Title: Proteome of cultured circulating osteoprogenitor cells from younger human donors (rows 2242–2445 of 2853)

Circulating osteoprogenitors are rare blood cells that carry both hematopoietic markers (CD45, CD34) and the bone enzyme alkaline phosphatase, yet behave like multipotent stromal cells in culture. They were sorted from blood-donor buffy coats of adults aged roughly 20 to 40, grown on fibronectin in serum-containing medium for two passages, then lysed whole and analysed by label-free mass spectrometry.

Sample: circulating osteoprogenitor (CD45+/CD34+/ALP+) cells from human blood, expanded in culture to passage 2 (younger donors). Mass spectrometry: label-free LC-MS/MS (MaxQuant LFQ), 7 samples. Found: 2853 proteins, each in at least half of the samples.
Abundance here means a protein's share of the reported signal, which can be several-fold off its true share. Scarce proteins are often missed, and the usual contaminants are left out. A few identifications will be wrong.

* AP1G2 (AP-1 complex subunit gamma-like 2)  26 ppm
* YKT6 (Synaptobrevin homolog YKT6)  26 ppm
* SEC24A (Protein transport protein Sec24A)  26 ppm
* PQBP1 (Polyglutamine-binding protein 1)  26 ppm, found in 6 of 7
* OPTN (Optineurin)  26 ppm
* ARMH3 (Armadillo-like helical domain-containing protein 3)  26 ppm
* MRTO4 (mRNA turnover protein 4 homolog)  26 ppm, found in 4 of 7
* UBXN6 (UBX domain-containing protein 6)  26 ppm
* PLA2G15 (Lysosomal phospholipase A and acyltransferase)  26 ppm, found in 4 of 7
* PPP6R3 (Serine/threonine-protein phosphatase 6 regulatory subunit 3)  26 ppm
* NT5DC1 (5'-nucleotidase domain-containing protein 1)  26 ppm, found in 5 of 7
* COMMD6 (COMM domain-containing protein 6)  26 ppm, found in 6 of 7
* ACTR10 (Actin-related protein 10)  26 ppm
* MAP2K3 (Dual specificity mitogen-activated protein kinase kinase 3)  26 ppm
* EXOC2 (Exocyst complex component 2)  26 ppm
* POLR2L (DNA-directed RNA polymerases I, II, and III subunit RPABC5)  26 ppm
* PIK3AP1 (Phosphoinositide 3-kinase adapter protein 1)  26 ppm
* TACO1 (Translational activator of cytochrome c oxidase 1)  25 ppm, found in 4 of 7
* APIP (Methylthioribulose-1-phosphate dehydratase)  25 ppm, found in 4 of 7
* IPO9 (Importin-9)  25 ppm
* ACOT7 (Cytosolic acyl coenzyme A thioester hydrolase)  25 ppm
* PDE12 (2',5'-phosphodiesterase 12)  25 ppm, found in 6 of 7
* NDUFA2 (NADH dehydrogenase [ubiquinone] 1 alpha subcomplex subunit 2)  25 ppm, found in 4 of 7
* UBE2Z (Ubiquitin-conjugating enzyme E2 Z)  25 ppm, found in 6 of 7
* FAHD1 (Oxaloacetate tautomerase FAHD1, mitochondrial)  25 ppm
* PLXND1 (Plexin-D1)  25 ppm, found in 6 of 7
* KMO (Kynurenine 3-monooxygenase)  25 ppm, found in 5 of 7
* HDHD5 (Haloacid dehalogenase-like hydrolase domain-containing 5)  25 ppm, found in 5 of 7
* CLCN7 (H(+)/Cl(-) exchange transporter 7)  25 ppm, found in 5 of 7
* PEX19 (Peroxisomal biogenesis factor 19)  25 ppm, found in 6 of 7
* PDCL3 (Phosducin-like protein 3)  25 ppm
* DNAJC9 (DnaJ homolog subfamily C member 9)  25 ppm, found in 6 of 7
* ATG4B (Cysteine protease ATG4B)  25 ppm
* GAPVD1 (GTPase-activating protein and VPS9 domain-containing protein 1)  25 ppm, found in 6 of 7
* UTRN (Utrophin)  25 ppm
* FADD (FAS-associated death domain protein)  25 ppm, found in 5 of 7
* GNPTAB (N-acetylglucosamine-1-phosphotransferase subunits alpha/beta)  25 ppm, found in 6 of 7
* CISD1 (CDGSH iron-sulfur domain-containing protein 1)  25 ppm, found in 5 of 7
* SAMM50 (Sorting and assembly machinery component 50 homolog)  25 ppm, found in 6 of 7
* CHMP4A (Charged multivesicular body protein 4a)  25 ppm, found in 4 of 7
* FLOT1 (Flotillin-1)  25 ppm, found in 6 of 7
* STAU1 (Double-stranded RNA-binding protein Staufen homolog 1)  25 ppm
* NES (Nestin)  25 ppm, found in 5 of 7
* KYAT3 (Kynurenine--oxoglutarate transaminase 3)  25 ppm
* IFIT3 (Interferon-induced protein with tetratricopeptide repeats 3)  25 ppm, found in 5 of 7
* ALDH7A1 (Alpha-aminoadipic semialdehyde dehydrogenase)  25 ppm, found in 5 of 7
* GNA11 (Guanine nucleotide-binding protein subunit alpha-11)  25 ppm
* FHIP2A (FHF complex subunit HOOK interacting protein 2A)  25 ppm
* XPOT (Exportin-T)  25 ppm
* RASSF2 (Ras association domain-containing protein 2)  25 ppm
* SRGAP2/SRGAP2C (SLIT-ROBO Rho GTPase-activating protein 2)  25 ppm
* OGFR (Opioid growth factor receptor)  25 ppm
* GFUS (GDP-L-fucose synthase)  25 ppm, found in 5 of 7
* ATXN2L (Ataxin-2-like protein)  25 ppm
* THYN1 (Thymocyte nuclear protein 1)  25 ppm
* RIN3 (Ras and Rab interactor 3)  25 ppm
* NIF3L1 (NIF3-like protein 1)  24 ppm, found in 5 of 7
* NCSTN (Nicastrin)  24 ppm, found in 6 of 7
* PADI2 (Protein-arginine deiminase type-2)  24 ppm
* WDFY4 (WD repeat- and FYVE domain-containing protein 4)  24 ppm
* SMAP (Small acidic protein)  24 ppm
* MIX23 (Protein MIX23)  24 ppm
* GLTP (Glycolipid transfer protein)  24 ppm, found in 5 of 7
* ARFGEF2 (Brefeldin A-inhibited guanine nucleotide-exchange protein 2)  24 ppm
* TBC1D5 (TBC1 domain family member 5)  24 ppm
* TRAPPC12 (Trafficking protein particle complex subunit 12)  24 ppm
* HEBP2 (Heme-binding protein 2)  24 ppm, found in 5 of 7
* PRKRA (Interferon-inducible double-stranded RNA-dependent protein kinase activator A)  24 ppm
* SLC7A5 (Large neutral amino acids transporter small subunit 1)  24 ppm, found in 4 of 7
* SLC27A3 (Long-chain fatty acid transport protein 3)  24 ppm, found in 5 of 7
* HSPA13 (Heat shock 70 kDa protein 13)  24 ppm
* EMD (Emerin)  24 ppm, found in 6 of 7
* NT5C (5'(3')-deoxyribonucleotidase, cytosolic type)  24 ppm
* PRPF31 (U4/U6 small nuclear ribonucleoprotein Prp31)  24 ppm
* PPM1G (Protein phosphatase 1G)  24 ppm, found in 5 of 7
* MRPS22 (Small ribosomal subunit protein mS22)  24 ppm, found in 5 of 7
* MFF (Mitochondrial fission factor)  24 ppm, found in 5 of 7
* CCDC47 (PAT complex subunit CCDC47)  24 ppm
* BLOC1S1 (Biogenesis of lysosome-related organelles complex 1 subunit 1)  24 ppm, found in 6 of 7
* PTPN23 (Tyrosine-protein phosphatase non-receptor type 23)  24 ppm
* TSNAX (Translin-associated protein X)  24 ppm, found in 4 of 7
* APOL3 (Apolipoprotein L3)  24 ppm, found in 5 of 7
* WDR26 (WD repeat-containing protein 26)  24 ppm
* DNAJC11 (DnaJ homolog subfamily C member 11)  24 ppm, found in 4 of 7
* NUP107 (Nuclear pore complex protein Nup107)  24 ppm
* PRKAA1 (5'-AMP-activated protein kinase catalytic subunit alpha-1)  24 ppm
* GSTM3 (Glutathione S-transferase Mu 3)  24 ppm, found in 6 of 7
* NDUFA13 (NADH dehydrogenase [ubiquinone] 1 alpha subcomplex subunit 13)  24 ppm, found in 5 of 7
* SART3 (Spliceosome associated factor 3, U4/U6 recycling protein)  24 ppm
* FIP1L1 (Pre-mRNA 3'-end-processing factor FIP1)  23 ppm
* CLN5 (Bis(monoacylglycero)phosphate synthase CLN5)  23 ppm, found in 5 of 7
* ARPIN (Arpin)  23 ppm, found in 6 of 7
* ACOT8 (Acyl-coenzyme A thioesterase 8)  23 ppm, found in 6 of 7
* TMEM87B (Transmembrane protein 87B)  23 ppm, found in 6 of 7
* BAG5 (BAG family molecular chaperone regulator 5)  23 ppm, found in 4 of 7
* TXNL4A (Thioredoxin-like protein 4A)  23 ppm
* CD58 (Lymphocyte function-associated antigen 3)  23 ppm, found in 5 of 7
* MCCC1 (Methylcrotonoyl-CoA carboxylase subunit alpha, mitochondrial)  23 ppm, found in 6 of 7
* SRXN1 (Sulfiredoxin-1)  23 ppm, found in 4 of 7
* LAS1L (Ribosomal biogenesis protein LAS1L)  23 ppm, found in 4 of 7
* GBF1 (Golgi-specific brefeldin A-resistance guanine nucleotide exchange factor 1)  23 ppm
* SLC4A2 (Anion exchange protein 2)  23 ppm, found in 6 of 7
* CRYZ (Quinone oxidoreductase)  23 ppm, found in 6 of 7
* GALNT2 (Polypeptide N-acetylgalactosaminyltransferase 2)  23 ppm
* DOP1B (Protein DOP1B)  23 ppm
* CCR1 (C-C chemokine receptor type 1)  23 ppm
* ENOSF1 (Mitochondrial enolase superfamily member 1)  23 ppm, found in 5 of 7
* ARL15 (ADP-ribosylation factor-like protein 15)  23 ppm
* PC (Pyruvate carboxylase, mitochondrial)  23 ppm, found in 6 of 7
* KIF13B (Kinesin-like protein KIF13B)  23 ppm
* HERC4 (Probable E3 ubiquitin-protein ligase HERC4)  23 ppm
* RABGGTB (Geranylgeranyl transferase type-2 subunit beta)  23 ppm
* UNC13D (Protein unc-13 homolog D)  23 ppm
* WDR7 (WD repeat-containing protein 7)  22 ppm
* BCAT2 (Branched-chain-amino-acid aminotransferase, mitochondrial)  22 ppm, found in 5 of 7
* ATP2B1 (Plasma membrane calcium-transporting ATPase 1)  22 ppm
* SCO1 (Protein SCO1 homolog, mitochondrial)  22 ppm, found in 4 of 7
* GSTZ1 (Maleylacetoacetate isomerase)  22 ppm
* CPQ (Carboxypeptidase Q)  22 ppm, found in 6 of 7
* SYPL1 (Synaptophysin-like protein 1)  22 ppm, found in 4 of 7
* KPNA2 (Importin subunit alpha-1)  22 ppm, found in 6 of 7
* DARS2 (Aspartate--tRNA ligase, mitochondrial)  22 ppm
* RETREG3 (Reticulophagy regulator 3)  22 ppm
* PDLIM7 (PDZ and LIM domain protein 7)  22 ppm, found in 6 of 7
* UBTF (Nucleolar transcription factor 1)  22 ppm, found in 6 of 7
* TACC1 (Transforming acidic coiled-coil-containing protein 1)  22 ppm
* GRN (Progranulin)  22 ppm
* RAB5B (Ras-related protein Rab-5B)  22 ppm, found in 4 of 7
* NUP205 (Nuclear pore complex protein Nup205)  22 ppm, found in 6 of 7
* CHMP2A (Charged multivesicular body protein 2a)  22 ppm, found in 4 of 7
* TBK1 (Serine/threonine-protein kinase TBK1)  22 ppm
* UBLCP1 (Ubiquitin-like domain-containing CTD phosphatase 1)  22 ppm
* AIFM2 (Ferroptosis suppressor protein 1)  22 ppm
* BABAM1 (BRISC and BRCA1-A complex member 1)  22 ppm, found in 6 of 7
* PDCD4 (Programmed cell death protein 4)  22 ppm, found in 5 of 7
* AGL (Glycogen debranching enzyme)  22 ppm
* HCCS (Holocytochrome c-type synthase)  22 ppm, found in 4 of 7
* UNC93B1 (Protein unc-93 homolog B1)  22 ppm, found in 4 of 7
* KGD4 (Alpha-ketoglutarate dehydrogenase component 4)  22 ppm, found in 4 of 7
* BCCIP (BRCA2 and CDKN1A-interacting protein)  22 ppm, found in 6 of 7
* NUP54 (Nucleoporin p54)  22 ppm
* CUL4B (Cullin-4B)  22 ppm
* YIF1B (Protein YIF1B)  22 ppm, found in 5 of 7
* PPP1R21 (Protein phosphatase 1 regulatory subunit 21)  22 ppm, found in 6 of 7
* WDR44 (WD repeat-containing protein 44)  22 ppm
* PNPLA6 (Patatin-like phospholipase domain-containing protein 6)  22 ppm
* CCNY (Cyclin-Y)  22 ppm, found in 4 of 7
* LYPLAL1 (Lysophospholipase-like protein 1)  22 ppm
* PRPSAP1 (Phosphoribosyl pyrophosphate synthase-associated protein 1)  22 ppm
* OCIAD1 (OCIA domain-containing protein 1)  22 ppm
* MAVS (Mitochondrial antiviral-signaling protein)  22 ppm
* ABCF2 (ATP-binding cassette sub-family F member 2)  22 ppm
* VPS37A (Vacuolar protein sorting-associated protein 37A)  22 ppm, found in 6 of 7
* SERPINB8 (Serpin B8)  21 ppm, found in 6 of 7
* NUFIP2 (FMR1-interacting protein NUFIP2)  21 ppm
* NDUFA9 (NADH dehydrogenase [ubiquinone] 1 alpha subcomplex subunit 9, mitochondrial)  21 ppm, found in 5 of 7
* LSM12 (Protein LSM12)  21 ppm, found in 5 of 7
* SNX4 (Sorting nexin-4)  21 ppm
* TTC39B (Tetratricopeptide repeat protein 39B)  21 ppm, found in 6 of 7
* USP8 (Ubiquitin carboxyl-terminal hydrolase 8)  21 ppm, found in 6 of 7
* SMCHD1 (Structural maintenance of chromosomes flexible hinge domain-containing protein 1)  21 ppm, found in 6 of 7
* OSBPL8 (Oxysterol-binding protein-related protein 8)  21 ppm
* RBBP9 (Serine hydrolase RBBP9)  21 ppm, found in 6 of 7
* SEC61A1 (Protein transport protein Sec61 subunit alpha isoform 1)  21 ppm, found in 6 of 7
* RNMT (mRNA cap guanine-N(7) methyltransferase)  21 ppm, found in 6 of 7
* TMT1A (Thiol S-methyltransferase TMT1A)  21 ppm
* LNPEP (Leucyl-cystinyl aminopeptidase)  21 ppm
* BABAM2 (BRISC and BRCA1-A complex member 2)  21 ppm, found in 6 of 7
* TNPO3 (Transportin-3)  21 ppm
* ACOT1 (Acyl-coenzyme A thioesterase 1)  21 ppm
* COMMD5 (COMM domain-containing protein 5)  21 ppm, found in 5 of 7
* P2RX4 (P2X purinoceptor 4)  21 ppm, found in 5 of 7
* AK4 (Adenylate kinase 4, mitochondrial)  21 ppm, found in 4 of 7
* TSPAN14 (Tetraspanin-14)  21 ppm, found in 4 of 7
* QNG1 (Queuosine 5'-phosphate N-glycosylase/hydrolase)  21 ppm
* WASH3P/WASH2P/WASHC1 (Putative WAS protein family homolog 3)  21 ppm, found in 5 of 7
* PPP4R1 (Serine/threonine-protein phosphatase 4 regulatory subunit 1)  21 ppm
* SIGLEC7 (Sialic acid-binding Ig-like lectin 7)  21 ppm
* CASP7 (Caspase-7)  21 ppm, found in 6 of 7
* STIM1 (Stromal interaction molecule 1)  21 ppm
* NUP88 (Nuclear pore complex protein Nup88)  21 ppm
* PIP5K1C (Phosphatidylinositol 4-phosphate 5-kinase type-1 gamma)  21 ppm, found in 6 of 7
* GCDH (Glutaryl-CoA dehydrogenase, mitochondrial)  21 ppm, found in 4 of 7
* PPIL3 (Peptidyl-prolyl cis-trans isomerase-like 3)  21 ppm, found in 5 of 7
* FAF2 (FAS-associated factor 2)  21 ppm
* LRCH4 (Leucine-rich repeat and calponin homology domain-containing protein 4)  21 ppm
* BNIP2 (BCL2/adenovirus E1B 19 kDa protein-interacting protein 2)  21 ppm
* EXOSC2 (Exosome complex component RRP4)  21 ppm, found in 6 of 7
* SSU72 (RNA polymerase II subunit A C-terminal domain phosphatase SSU72)  21 ppm, found in 5 of 7
* FGD2 (FYVE, RhoGEF and PH domain-containing protein 2)  20 ppm, found in 6 of 7
* CYP1B1 (Cytochrome P450 1B1)  20 ppm
* SMARCE1 (SWI/SNF-related matrix-associated actin-dependent regulator of chromatin subfamily E member 1)  20 ppm, found in 6 of 7
* SF3A2 (Splicing factor 3A subunit 2)  20 ppm, found in 5 of 7
* CPSF1 (Cleavage and polyadenylation specificity factor subunit 1)  20 ppm, found in 6 of 7
* CUL4A (Cullin-4A)  20 ppm, found in 6 of 7
* STRN3 (Striatin-3)  20 ppm, found in 5 of 7
* TRMT1L (tRNA (guanine(27)-N(2))-dimethyltransferase)  20 ppm, found in 6 of 7
* PMPCB (Mitochondrial-processing peptidase subunit beta)  20 ppm
* CRYZL1 (Quinone oxidoreductase-like protein 1)  20 ppm, found in 4 of 7
* GABARAPL2 (Gamma-aminobutyric acid receptor-associated protein-like 2)  20 ppm
* MOV10 (Helicase MOV-10)  20 ppm, found in 4 of 7
* RBM22 (Pre-mRNA-splicing factor RBM22)  20 ppm, found in 6 of 7
* DDX42 (ATP-dependent RNA helicase DDX42)  20 ppm
* MPDU1 (Mannose-P-dolichol utilization defect 1 protein)  20 ppm